**Chlorocebus sabaeus SRSF11 (Serine and arginine rich splicing factor 11) [A0A0D9S704]**

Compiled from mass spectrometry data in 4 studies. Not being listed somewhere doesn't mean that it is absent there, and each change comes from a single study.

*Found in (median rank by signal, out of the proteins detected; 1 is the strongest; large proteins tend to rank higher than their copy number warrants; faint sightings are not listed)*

- COS-7 cells	rank 670 of 7900 (1 study)
- Vero E6 cells	rank 1400 of 5100 (2 studies, 1100 to 1700)
- Vero E6 cells (Chlorocebus sabaeus with Severe acute respiratory syndrome coronavirus 2)	rank 1500 of 4400 (3 studies, 1000 to 1500)